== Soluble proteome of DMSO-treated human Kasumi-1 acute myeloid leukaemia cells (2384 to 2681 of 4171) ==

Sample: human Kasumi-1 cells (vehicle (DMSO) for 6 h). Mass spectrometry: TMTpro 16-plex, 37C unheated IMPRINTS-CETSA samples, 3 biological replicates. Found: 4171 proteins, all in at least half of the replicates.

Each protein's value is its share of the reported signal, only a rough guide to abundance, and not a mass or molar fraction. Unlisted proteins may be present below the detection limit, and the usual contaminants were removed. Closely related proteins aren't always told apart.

gene	protein_name	share (ppm)
EFHD2	EF-hand domain-containing protein D2	68
EXOSC1	Exosome complex component CSL4	68
PAAF1	Proteasomal ATPase-associated factor 1	67
DDX20	Probable ATP-dependent RNA helicase DDX20	67
SNW1	SNW domain-containing protein 1	67
HECTD1	E3 ubiquitin-protein ligase HECTD1	67
CHRAC1	Chromatin accessibility complex protein 1	67
PELO	Protein pelota homolog	67
LYPLAL1	Lysophospholipase-like protein 1	67
DEPTOR	DEP domain-containing mTOR-interacting protein	67
TXNL4A	Thioredoxin-like protein 4A	67
GORASP2	Golgi reassembly-stacking protein 2	67
FAM50A	Protein FAM50A	67
PRKACA	cAMP-dependent protein kinase catalytic subunit alpha	66
BLOC1S2	Biogenesis of lysosome-related organelles complex 1 subunit 2	66
RABGGTB	Geranylgeranyl transferase type-2 subunit beta	66
DDX54	ATP-dependent RNA helicase DDX54	66
PKN2	Serine/threonine-protein kinase N2	66
CCNH	Cyclin-H	66
LMNA	Prelamin-A/C	66
RPL29	Large ribosomal subunit protein eL29	66
MICALL1	MICAL-like protein 1	66
NEDD4	E3 ubiquitin-protein ligase NEDD4	66
DERPC	Decreased expression in renal and prostate cancer protein	66
THEMIS2	Protein THEMIS2	66
LUC7L	Putative RNA-binding protein Luc7-like 1	66
ERI3	ERI1 exoribonuclease 3	65
HARS2	Histidine--tRNA ligase, mitochondrial	65
PGAM5	Serine/threonine-protein phosphatase PGAM5, mitochondrial	65
SBNO1	Protein strawberry notch homolog 1	65
GOLM1	Golgi membrane protein 1	65
MOB1B	MOB kinase activator 1B	65
TLN2	Talin-2	65
AP3D1	AP-3 complex subunit delta-1	65
NEDD1	Protein NEDD1	65
COMMD4	COMM domain-containing protein 4	65
CDK2	Cyclin-dependent kinase 2	65
UGDH	UDP-glucose 6-dehydrogenase	65
RAP1B	Ras-related protein Rap-1b	65
CYTH1	Cytohesin-1	65
ARAP1	Arf-GAP with Rho-GAP domain, ANK repeat and PH domain-containing protein 1	65
WDR5	WD repeat-containing protein 5	65
MOB2	MOB kinase activator 2	65
ANAPC1	Anaphase-promoting complex subunit 1	65
ZNF326	DBIRD complex subunit ZNF326	65
YTHDF3	YTH domain-containing family protein 3	65
PNPO	Pyridoxine-5'-phosphate oxidase	65
NFKBIE	NF-kappa-B inhibitor epsilon	65
CDC27	Cell division cycle protein 27 homolog	65
BRD7	Bromodomain-containing protein 7	65
PEX19	Peroxisomal biogenesis factor 19	65
NDE1	Nuclear distribution protein nudE homolog 1	65
CDK9	Cyclin-dependent kinase 9	64
POLDIP3	Polymerase delta-interacting protein 3	64
RWDD1	RWD domain-containing protein 1	64
UBFD1	Ubiquitin domain-containing protein UBFD1	64
SAMHD1	Deoxynucleoside triphosphate triphosphohydrolase SAMHD1	64
RNF169	E3 ubiquitin-protein ligase RNF169	64
NQO1	NAD(P)H dehydrogenase [quinone] 1	64
DDX10	Probable ATP-dependent RNA helicase DDX10	64
A0A2R8YDQ0	Vacuolar protein sorting-associated protein 33B	64
NRBF2	Nuclear receptor-binding factor 2	64
BUB1B	Mitotic checkpoint serine/threonine-protein kinase BUB1 beta	64
IRAK4	Interleukin-1 receptor-associated kinase 4	64
TAF5	Transcription initiation factor TFIID subunit 5	64
BLVRA	Biliverdin reductase A	64
MAPRE2	Microtubule-associated protein RP/EB family member 2	64
UBLCP1	Ubiquitin-like domain-containing CTD phosphatase 1	64
ENOPH1	Enolase-phosphatase E1	64
LBR	Delta(14)-sterol reductase LBR	64
PTK7	Inactive tyrosine-protein kinase 7	64
RAPGEF6	Rap guanine nucleotide exchange factor 6	64
NUP54	Nucleoporin p54	63
SYNE1	Nesprin-1	63
RAB6A	Ras-related protein Rab-6A	63
DRAP1	Dr1-associated corepressor	63
MRPL9	Large ribosomal subunit protein bL9m	63
TIMM13	Mitochondrial import inner membrane translocase subunit Tim13	63
SCML2	Sex comb on midleg-like protein 2	63
MMUT	Methylmalonyl-CoA mutase, mitochondrial	63
GALNT7	N-acetylgalactosaminyltransferase 7	63
UBE2D2	Ubiquitin-conjugating enzyme E2 D2	63
NUMB	Protein numb homolog	63
BCL7A	B-cell CLL/lymphoma 7 protein family member A	63
POLR1C	DNA-directed RNA polymerases I and III subunit RPAC1	63
ATRX	Transcriptional regulator ATRX	63
TOX4	TOX high mobility group box family member 4	63
ATE1	Arginyl-tRNA--protein transferase 1	63
RRP9	U3 small nucleolar RNA-interacting protein 2	62
TP53BP2	Apoptosis-stimulating of p53 protein 2	62
RAB1B	Ras-related protein Rab-1B	62
ASMTL	Probable bifunctional dTTP/UTP pyrophosphatase/methyltransferase protein	62
SEPSECS	O-phosphoseryl-tRNA(Sec) selenium transferase	62
COX5A	Cytochrome c oxidase subunit 5A, mitochondrial	62
NUDT2	Bis(5'-nucleosyl)-tetraphosphatase [asymmetrical]	62
NLE1	Notchless protein homolog 1	62
STAM2	Signal transducing adapter molecule 2	62
LARP4	La-related protein 4	62
TBC1D23	TBC1 domain family member 23	62
PGM2L1	Glucose 1,6-bisphosphate synthase	62
LYN	Tyrosine-protein kinase Lyn	62
SRP19	Signal recognition particle 19 kDa protein	62
FBL	rRNA 2'-O-methyltransferase fibrillarin	62
CNOT4	CCR4-NOT transcription complex subunit 4	62
RAB6B	Ras-related protein Rab-6B	62
CSNK2A2	Casein kinase II subunit alpha'	61
CCDC50	Coiled-coil domain-containing protein 50	61
SYK	Tyrosine-protein kinase SYK	61
PXN	Paxillin	61
AZU1	Azurocidin	61
NMRAL1	NmrA-like family domain-containing protein 1	61
HSPA2	Heat shock-related 70 kDa protein 2	61
TOLLIP	Toll-interacting protein	61
TIMM9	Mitochondrial import inner membrane translocase subunit Tim9	61
CDC123	Translation initiation factor eIF2 assembly protein	61
UQCRC1	Cytochrome b-c1 complex subunit 1, mitochondrial	61
TCF25	Ribosome quality control complex subunit TCF25	61
CRK	Adapter molecule crk	61
HAGH	Hydroxyacylglutathione hydrolase, mitochondrial	61
MTPAP	Poly(A) RNA polymerase, mitochondrial	61
SAP30	Histone deacetylase complex subunit SAP30	61
CHMP7	Charged multivesicular body protein 7	61
SREK1	Splicing regulatory glutamine/lysine-rich protein 1	61
SPC25	Kinetochore protein Spc25	60
RIOX1	Ribosomal oxygenase 1	60
VPS11	Vacuolar protein sorting-associated protein 11 homolog	60
GTF3C5	General transcription factor 3C polypeptide 5	60
SSRP1	FACT complex subunit SSRP1	60
TERF2	Telomeric repeat-binding factor 2	60
ATP6V1E1	V-type proton ATPase subunit E 1	60
MRPS6	Small ribosomal subunit protein bS6m	60
GFM2	Ribosome-releasing factor 2, mitochondrial	60
ARHGAP18	Rho GTPase-activating protein 18	60
DHX38	Pre-mRNA-splicing factor ATP-dependent RNA helicase PRP16	60
PPP4R3B	Serine/threonine-protein phosphatase 4 regulatory subunit 3B	60
PPP4C	Serine/threonine-protein phosphatase 4 catalytic subunit	60
PARVB	Beta-parvin	60
FUCA1	Tissue alpha-L-fucosidase	60
APLP2	Amyloid beta precursor like protein 2	59
PAXX	Protein PAXX	59
UNK	RING finger protein unkempt homolog	59
PRAM1	PML-RARA-regulated adapter molecule 1	59
MRPS9	Small ribosomal subunit protein uS9m	59
AKT1	RAC-alpha serine/threonine-protein kinase	59
CHD3	Chromodomain-helicase-DNA-binding protein 3	59
DCTPP1	dCTP pyrophosphatase 1	59
MRPL15	Large ribosomal subunit protein uL15m	59
LSM12	Protein LSM12	59
RIOX2	Ribosomal oxygenase 2	59
LAMB1	Laminin subunit beta-1	59
MNAT1	CDK-activating kinase assembly factor MAT1	59
EHMT2	Histone-lysine N-methyltransferase EHMT2	59
TGFBRAP1	Transforming growth factor-beta receptor-associated protein 1	59
HDHD2	Haloacid dehalogenase-like hydrolase domain-containing protein 2	59
SRSF9	Serine/arginine-rich splicing factor 9	59
HSBP1	Heat shock factor-binding protein 1	59
CBX8	Chromobox protein homolog 8	58
MIF4GD	MIF4G domain-containing protein	58
BCL10	B-cell lymphoma/leukemia 10	58
PARN	Poly(A)-specific ribonuclease PARN	58
FNBP4	Formin-binding protein 4	58
RREB1	Ras-responsive element-binding protein 1	58
TPP1	Tripeptidyl-peptidase 1	58
DNM1	Dynamin-1	58
NOSIP	Nitric oxide synthase-interacting protein	58
ATM	Serine-protein kinase ATM	58
CASP7	Caspase-7	58
MCCC1	Methylcrotonoyl-CoA carboxylase subunit alpha, mitochondrial	58
DHX57	Putative ATP-dependent RNA helicase DHX57	58
KDM4B	Lysine-specific demethylase 4B	58
LHPP	Phospholysine phosphohistidine inorganic pyrophosphate phosphatase	58
KRR1	KRR1 small subunit processome component homolog	58
SVIL	Supervillin	58
POLR3C	DNA-directed RNA polymerase III subunit RPC3	58
VPS51	Vacuolar protein sorting-associated protein 51 homolog	58
GPATCH11	G patch domain-containing protein 11	58
PTPRF	Receptor-type tyrosine-protein phosphatase F	58
GSK3B	Glycogen synthase kinase-3 beta	58
CC2D1A	Coiled-coil and C2 domain-containing protein 1A	58
AQR	RNA helicase aquarius	57
KRI1	Protein KRI1 homolog	57
DPH5	Diphthine methyl ester synthase	57
NQO2	Ribosyldihydronicotinamide dehydrogenase [quinone]	57
KPNA4	Importin subunit alpha-3	57
PICALM	Phosphatidylinositol-binding clathrin assembly protein	57
ACADS	Short-chain specific acyl-CoA dehydrogenase, mitochondrial	57
DNTTIP1	Deoxynucleotidyltransferase terminal-interacting protein 1	57
DLG1	Disks large homolog 1	57
TFAM	Transcription factor A, mitochondrial	57
GTF3C3	General transcription factor 3C polypeptide 3	57
SNX27	Sorting nexin-27	57
REEP5	Receptor expression-enhancing protein 5	57
NCBP2	Nuclear cap-binding protein subunit 2	57
MTSS1	Protein MTSS 1	57
GTF2A1	Transcription initiation factor IIA subunit 1	57
HSD17B8	(3R)-3-hydroxyacyl-CoA dehydrogenase	57
MAP2K1	Dual specificity mitogen-activated protein kinase kinase 1	57
IKZF1	DNA-binding protein Ikaros	57
POLA2	DNA polymerase alpha subunit B	57
AP2S1	AP-2 complex subunit sigma	56
LRCH3	DISP complex protein LRCH3	56
MED24	Mediator of RNA polymerase II transcription subunit 24	56
QRICH1	Transcriptional regulator QRICH1	56
GOLPH3L	Golgi phosphoprotein 3-like	56
BMP2K	BMP-2-inducible protein kinase	56
DLGAP4	Disks large-associated protein 4	56
NOB1	RNA-binding protein NOB1	56
ATP5F1C	ATP synthase F(1) complex subunit gamma, mitochondrial	56
ZZEF1	Zinc finger ZZ-type and EF-hand domain-containing protein 1	56
ELP6	Elongator complex protein 6	56
BOLA1	BolA-like protein 1	56
KIFBP	KIF-binding protein	56
UBA5	Ubiquitin-like modifier-activating enzyme 5	56
ERAP2	Endoplasmic reticulum aminopeptidase 2	56
GPCPD1	Glycerophosphocholine phosphodiesterase GPCPD1	56
CENPC	Centromere protein C	56
LAMC1	Laminin subunit gamma-1	56
C2orf69	Mitochondrial protein C2orf69	56
SETDB1	Histone-lysine N-methyltransferase SETDB1	56
KLHDC4	Kelch domain-containing protein 4	56
NIBAN1	Protein Niban 1	56
SMARCD1	SWI/SNF-related matrix-associated actin-dependent regulator of chromatin subfamily D member 1	56
RNF114	E3 ubiquitin-protein ligase RNF114	56
KDM3A	Lysine-specific demethylase 3A	56
GLRX5	Glutaredoxin-related protein 5, mitochondrial	56
TRMT6	tRNA (adenine(58)-N(1))-methyltransferase non-catalytic subunit TRM6	55
CRACR2A	EF-hand calcium-binding domain-containing protein 4B	55
MCRIP1	Mapk-regulated corepressor-interacting protein 1	55
MRPL11	Large ribosomal subunit protein uL11m	55
A0A2R8Y455	COMM domain-containing protein	55
EXOSC3	Exosome complex component RRP40	55
RSF1	Remodeling and spacing factor 1	55
MIEN1	Migration and invasion enhancer 1	55
KIFC1	Kinesin-like protein KIFC1	55
REL	Proto-oncogene c-Rel	55
BRAP	BRCA1-associated protein	55
MIER1	Mesoderm induction early response protein 1	55
ARK2N	Protein ARK2N	55
SMG5	Nonsense-mediated mRNA decay factor SMG5	55
NCOA2	Nuclear receptor coactivator 2	55
ANKLE2	Ankyrin repeat and LEM domain-containing protein 2	54
SMC5	Structural maintenance of chromosomes protein 5	54
MFAP1	Microfibrillar-associated protein 1	54
PHRF1	PHD and RING finger domain-containing protein 1	54
CAMK2G	Calcium/calmodulin-dependent protein kinase type II subunit gamma	54
TSC22D1	TSC22 domain family protein 1	54
ECI2	Enoyl-CoA delta isomerase 2	54
SEMA4D	Semaphorin-4D	54
PRMT6	Protein arginine N-methyltransferase 6	54
CPNE3	Copine-3	54
AIF1	Allograft inflammatory factor 1	54
MICAL3	[F-actin]-monooxygenase MICAL3	54
NOP2	28S rRNA (cytosine(4447)-C(5))-methyltransferase	54
MGA	MAX gene-associated protein	54
DUSP3	Dual specificity protein phosphatase 3	54
ARF5	ADP-ribosylation factor 5	54
GIGYF1	GRB10-interacting GYF protein 1	54
BNIP2	BCL2/adenovirus E1B 19 kDa protein-interacting protein 2	54
SHMT1	Serine hydroxymethyltransferase, cytosolic	54
NUDCD2	NudC domain-containing protein 2	54
MPI	Mannose-6-phosphate isomerase	54
CCNA2	Cyclin-A2	54
PCTP	Phosphatidylcholine transfer protein	54
POLR3A	DNA-directed RNA polymerase III subunit RPC1	53
AP1G2	AP-1 complex subunit gamma-like 2	53
CHCHD1	Small ribosomal subunit protein mS37	53
LSG1	Large subunit GTPase 1 homolog	53
MED15	Mediator of RNA polymerase II transcription subunit 15	53
HAUS5	HAUS augmin-like complex subunit 5	53
MAPK3	Mitogen-activated protein kinase 3	53
TSSC4	U5 small nuclear ribonucleoprotein TSSC4	53
ZYG11B	Protein zyg-11 homolog B	53
TBC1D5	TBC1 domain family member 5	53
CUEDC2	CUE domain-containing protein 2	53
NHP2	H/ACA ribonucleoprotein complex subunit 2	53
ISCA2	Iron-sulfur cluster assembly 2 homolog, mitochondrial	53
PPP2CA	Serine/threonine-protein phosphatase 2A catalytic subunit alpha isoform	53
PBK	Lymphokine-activated killer T-cell-originated protein kinase	53
CCDC25	Coiled-coil domain-containing protein 25	53
HSP90AA4P	Putative heat shock protein HSP 90-alpha A4	53
CSNK1A1	Casein kinase I isoform alpha	53
DCUN1D4	DCN1-like protein 4	53
IGFBP7	Insulin-like growth factor-binding protein 7	53
JMY	Junction-mediating and -regulatory protein	53
ENOSF1	Mitochondrial enolase superfamily member 1	52
FTL	Ferritin light chain	52
SNAP29	Synaptosomal-associated protein 29	52
LMAN2	Vesicular integral-membrane protein VIP36	52
PPP1R14B	Protein phosphatase 1 regulatory subunit 14B	52
CPNE1	Copine-1	52
RAD18	E3 ubiquitin-protein ligase RAD18	52
ZNF598	E3 ubiquitin-protein ligase ZNF598	52
EPN1	Epsin-1	52
PARD3	Partitioning defective 3 homolog	52
RAB2A	Ras-related protein Rab-2A	52
MRPL10	Large ribosomal subunit protein uL10m	52
WDR6	tRNA (34-2'-O)-methyltransferase regulator WDR6	52
SEH1L	Nucleoporin SEH1	52